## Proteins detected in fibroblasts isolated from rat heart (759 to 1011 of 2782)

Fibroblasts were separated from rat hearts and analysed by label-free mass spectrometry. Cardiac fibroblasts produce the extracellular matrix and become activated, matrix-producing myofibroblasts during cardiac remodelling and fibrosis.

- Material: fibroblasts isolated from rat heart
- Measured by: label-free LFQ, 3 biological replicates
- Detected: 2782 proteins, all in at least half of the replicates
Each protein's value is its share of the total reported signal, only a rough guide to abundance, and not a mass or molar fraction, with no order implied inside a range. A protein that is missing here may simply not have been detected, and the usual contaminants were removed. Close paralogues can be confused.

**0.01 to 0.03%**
symbol,protein name
Acaa1a/Acaa1b,"3-ketoacyl-CoA thiolase A, peroxisomal"
Acot9,Acyl-CoA thioesterase 9
Actr2,Actin-related protein 2
Adss,Adenylosuccinate synthetase isozyme 2
Agl,Glycogen debranching enzyme
Aifm1,"Apoptosis-inducing factor 1, mitochondrial"
Aimp2,Aminoacyl tRNA synthase complex-interacting multifunctional protein 2
Aldh3a2,Aldehyde dehydrogenase family 3 member A2
Anp32e,Acidic leucine-rich nuclear phosphoprotein 32 family member E
Ap3d1,AP-3 complex subunit delta-1
Apeh,Acylamino-acid-releasing enzyme
Api5,Apoptosis inhibitor 5
App,Amyloid-beta precursor protein
Arap1,"Arf-GAP with Rho-GAP domain, ANK repeat and PH domain-containing protein 1"
Arf4,ADP-ribosylation factor 4
Arl6ip5,PRA1 family protein 3
Arpc3,Actin-related protein 2/3 complex subunit 3
Atl3,Atlastin-3
Atp1b1,Sodium/potassium-transporting ATPase subunit beta-1
Atp1b3,Sodium/potassium-transporting ATPase subunit beta-3
Atp6v1h,V-type proton ATPase subunit H
Atxn10,Ataxin-10
Atxn2l,Atxn2l protein
Bag3,
Bag6,Large proline-rich protein BAG6
Blmh,Bleomycin hydrolase
Blvra,Biliverdin reductase A
Blvrb,
Bola2,BolA-like protein 2
Bsg,Basigin
Btf3,Transcription factor BTF3
C19h1orf198,Similar to human chromosome 1 open reading frame 198
Camk2d,Calcium/calmodulin-dependent protein kinase type II subunit delta
Casq2,Calsequestrin-2
Cat,Catalase
Cav1,Caveolin-1
Cavin2,Caveolae-associated protein 2
Ccdc6,Coiled-coil domain containing 6
Cd99,Cd99 protein
Cdc37,Hsp90 co-chaperone Cdc37
Cdh2,Cadherin-2
Ciapin1,Anamorsin
Ckm,Creatine kinase M-type
Cnn1,Calponin-1
Cnpy4,Canopy 4 homolog (Zebrafish)
Commd9,COMM domain containing 9
Cops2,COP9 signalosome complex subunit 2
Cops3,COP9 signalosome complex subunit 3
Cops4,COP9 signalosome complex subunit 4
Cox5b,"Cytochrome c oxidase subunit 5B, mitochondrial"
Cox6a1,"Cytochrome c oxidase subunit 6A1, mitochondrial"
Cox6c2,Cytochrome c oxidase subunit 6C-2
Csnk2a1,Casein kinase II subunit alpha
Cstb,Cystatin-B
Ctnnb1,Catenin beta-1
Cul1,Cullin-1
Cul7,Cullin-7
Cycs,"Cytochrome c, somatic"
Dag1,Dystroglycan 1
Ddx6,Probable ATP-dependent RNA helicase DDX6
Dnaja2,DnaJ homolog subfamily A member 2
Dpp7,Dipeptidyl peptidase 2
Dynlt1,Dynein light chain Tctex-type 1
Dysf,Dysferlin
Eci1,"Enoyl-CoA delta isomerase 1, mitochondrial"
Edc4,Enhancer of mRNA-decapping protein 4
Eea1,Early endosome antigen 1
Eif3d,Eukaryotic translation initiation factor 3 subunit D
Eif3h,Eukaryotic translation initiation factor 3 subunit H
Eif3i,Eukaryotic translation initiation factor 3 subunit I
Eif3j,Eukaryotic translation initiation factor 3 subunit J
Eif5b,Eukaryotic translation initiation factor 5B
Elob,Elongin-B
Emc1,ER membrane protein complex subunit 1
Emd,Emerin
Eno2,Gamma-enolase
Epb41l3,Erythrocyte membrane protein band 4.1-like 3
Ephx1,Epoxide hydrolase 1
Eps15l1,Epidermal growth factor receptor substrate 15-like 1
Erap1,Endoplasmic reticulum aminopeptidase 1
Esd,S-formylglutathione hydrolase
Esyt2,Extended synaptotagmin-2
Fam114a2,"Family with sequence similarity 114, member A2"
Fbn1,Fibrillin-1
Fhl1,Four and a half LIM domains protein 1
Fhl2,Four and a half LIM domains protein 2
Fus,Fus RNA binding protein
Gale,UDP-glucose 4-epimerase
Gart,Trifunctional purine biosynthetic protein adenosine-3
Gba,Glucosylceramidase
Gbf1,Golgi brefeldin A resistant guanine nucleotide exchange factor 1
Glod4,Glyoxalase domain-containing protein 4
Gmfb,Glia maturation factor beta
Gmps,GMP synthase [glutamine-hydrolyzing]
Gna11,Guanine nucleotide-binding protein subunit alpha-11
Golga2,Golgin subfamily A member 2
Golgb1,Golgin B1
Golt1b,Golgi transport 1B
Gsdmd,Gasdermin D
Gss,Glutathione synthetase
Gsta3,Glutathione S-transferase alpha-3
Hebp1,Heme-binding protein 1
Hexb,Beta-hexosaminidase subunit beta
Hgs,Hepatocyte growth factor-regulated tyrosine kinase substrate
Hibadh,"3-hydroxyisobutyrate dehydrogenase, mitochondrial"
Hip1,Huntingtin interacting protein 1
Hmgb1,High mobility group protein B1
Hnrnpd,Heterogeneous nuclear ribonucleoprotein D0
Hnrnpu,Heterogeneous nuclear ribonucleoprotein U
Hook3,
Hsd17b10,3-hydroxyacyl-CoA dehydrogenase type-2
Iah1,Isoamyl acetate-hydrolyzing esterase 1 homolog
Idh3B,"Isocitrate dehydrogenase [NAD] subunit beta, mitochondrial"
ifitm3,Interferon-induced transmembrane protein 3
Ifnl3,
Impa1,Inositol monophosphatase 1
Itga5,Integrin subunit alpha 5
Itpa,Inosine triphosphate pyrophosphatase
Jup,Junction plakoglobin
Kpna2,Importin subunit alpha
Kpna3,Importin subunit alpha
Ldlr,Low-density lipoprotein receptor
Lmna,Prelamin-A/C
LOC685596,Cytochrome b-c1 complex subunit 7
Lrrc40,Leucine rich repeat containing 40
Lrrc47,Leucine rich repeat containing 47
Ltbp2,Latent-transforming growth factor beta-binding protein 2
Manf,Mesencephalic astrocyte-derived neurotrophic factor
Map2k1,Dual specificity mitogen-activated protein kinase kinase 1
Mapk3,Mitogen-activated protein kinase 3
Mat2a,S-adenosylmethionine synthase isoform type-2
Mb,Myoglobin
Mlec,Malectin
Mmp14,Matrix metalloproteinase-14
Mt-co2,Cytochrome c oxidase subunit 2
Mtap,S-methyl-5-thioadenosine phosphorylase
Mtrf1,Mitochondrial translation release factor 1
Myadm,Myeloid-associated differentiation marker
Myh14,Myosin heavy chain 14
Naa15,"N(alpha)-acetyltransferase 15, NatA auxiliary subunit"
Nasp,Nuclear autoantigenic sperm protein
Nbas,NBAS subunit of NRZ tethering complex
Nckap1,Nck-associated protein 1
Ncstn,Nicastrin
Ndufa8,NADH dehydrogenase [ubiquinone] 1 alpha subcomplex subunit 8
Ndufa9,"NADH dehydrogenase [ubiquinone] 1 alpha subcomplex subunit 9, mitochondrial"
Ndufb10,NADH dehydrogenase [ubiquinone] 1 beta subcomplex subunit 10
Ndufs3,"NADH dehydrogenase [ubiquinone] iron-sulfur protein 3, mitochondrial"
Nenf,Neudesin
Nid1,Nidogen 1
Nit2,Omega-amidase NIT2
Nomo1,Nodal modulator 1
Npc2,NPC intracellular cholesterol transporter 2
Nsf,Vesicle-fusing ATPase
Nutf2,Nuclear transport factor 2
Opa1,"Dynamin-like GTPase OPA1, mitochondrial"
Ostf1,Osteoclast-stimulating factor 1
Pabpc4,Polyadenylate-binding protein
Pcolce,Procollagen C-endopeptidase enhancer 1
Pdap1,28 kDa heat- and acid-stable phosphoprotein
Pdlim7,PDZ and LIM domain protein 7
Pfdn6,Prefoldin subunit 6
Pfkl,"ATP-dependent 6-phosphofructokinase, liver type"
Pgm2,Phosphoglucomutase 2
Pitpna,Phosphatidylinositol transfer protein alpha isoform
Pitrm1,"Presequence protease, mitochondrial"
Plaa,Phospholipase A-2-activating protein
Plcd1,Phosphoinositide phospholipase C
Pld3,5'-3' exonuclease PLD3
Pmm2,Phosphomannomutase
Pmpca,Mitochondrial-processing peptidase subunit alpha
Poglut1,Protein O-glucosyltransferase 1
Pon2,Serum paraoxonase/arylesterase 2
Por,NADPH--cytochrome P450 reductase
Ppic,Peptidyl-prolyl cis-trans isomerase
Ppid,Peptidyl-prolyl cis-trans isomerase D
Ppp1r7,Protein phosphatase 1 regulatory subunit 7
Ppp2ca,Serine/threonine-protein phosphatase 2A catalytic subunit alpha isoform
Ppp2r2a,Serine/threonine-protein phosphatase 2A 55 kDa regulatory subunit B alpha isoform
Prkaca,cAMP-dependent protein kinase catalytic subunit alpha
Prkra,Interferon-inducible double-stranded RNA-dependent protein kinase activator A
Psat1,Phosphoserine aminotransferase
Psma4,Proteasome subunit alpha type-4
Psmb4,Proteasome subunit beta type-4
Psmd4,
Psmd8,26S proteasome non-ATPase regulatory subunit 8
Psme2,Proteasome activator complex subunit 2
Ptms,Parathymosin
Ptpn11,Tyrosine-protein phosphatase non-receptor type 11
Ptrh2,
Rab1b,Ras-related protein Rab-1B
Rangap1,RAN GTPase activating protein 1
Rdx,Radixin
Rexo2,"Oligoribonuclease, mitochondrial"
Rnpep,Aminopeptidase B
Rpl18a,Large ribosomal subunit protein eL20
Rpl21,Large ribosomal subunit protein eL21
Rpl26,Large ribosomal subunit protein uL24
Rpl28,Large ribosomal subunit protein eL28
Rpl36,Large ribosomal subunit protein eL36
Rps21,Small ribosomal subunit protein eS21
Rras,Ras-related protein R-Ras
Ruvbl1,RuvB-like 1
Sae1,SUMO-activating enzyme subunit 1
Scrn1,Secernin-1
Sec24a,"SEC24 homolog A, COPII coat complex component"
Sec61b,
Sec63,Translocation protein SEC63 homolog
Serpinb6,
Sh3bgrl3,SH3 domain-binding glutamic acid-rich-like protein 3
Skp1,S-phase kinase-associated protein 1
Slmap,Sarcolemmal membrane-associated protein
Snrnp70,
Snx12,Sorting nexin 12
Snx18,Sorting nexin
Snx2,Sorting nexin-2
Spag9,C-Jun-amino-terminal kinase-interacting protein 4
Sqor,"Sulfide:quinone oxidoreductase, mitochondrial"
Srp54,Signal recognition particle subunit SRP54
Srprb,Signal recognition particle receptor subunit beta
Srsf1,Serine/arginine-rich splicing factor 1
Srsf2,Serine/arginine-rich splicing factor 2
Srsf3,Serine/arginine-rich splicing factor 3
Srsf6,Serine/arginine-rich splicing factor 6
Ssb,Lupus La protein homolog
Stam,Signal transducing adaptor molecule
Stmn1,Stathmin
Strap,Serine-threonine kinase receptor-associated protein
Sucla2,Succinyl-CoA ligase subunit beta
Suclg2,Succinyl-CoA ligase subunit beta
Sugt1,Protein SGT1 homolog
Tgm2,Protein-glutamine gamma-glutamyltransferase 2
Timm44,Mitochondrial import inner membrane translocase subunit TIM44
Timm50,Mitochondrial import inner membrane translocase subunit TIM50
Tmsb4x,Thymosin beta-4
Tom1l2,Target of myb1 like 2 membrane trafficking protein
Tpd52l2,Tumor protein D54
Trim47,E3 ubiquitin-protein ligase TRIM47
Tspan6,Tetraspanin
Ttll12,Tubulin tyrosine ligase like 12
Ube2m,
Ube2v1,Ubiquitin conjugating enzyme E2 V1
Ubqln1,Ubiquilin-1
Ubxn1,UBX domain-containing protein 1
Umps,
Upf1,Regulator of nonsense transcripts 1
Uqcrh,"Cytochrome b-c1 complex subunit 6, mitochondrial"
Usp15,Ubiquitin carboxyl-terminal hydrolase 15
Usp48,Ubiquitin carboxyl-terminal hydrolase 48
Utrn,Utrophin
Vapb,Vesicle-associated membrane protein-associated protein B
Vasp,Vasodilator-stimulated phosphoprotein
Washc2,WASH complex subunit 2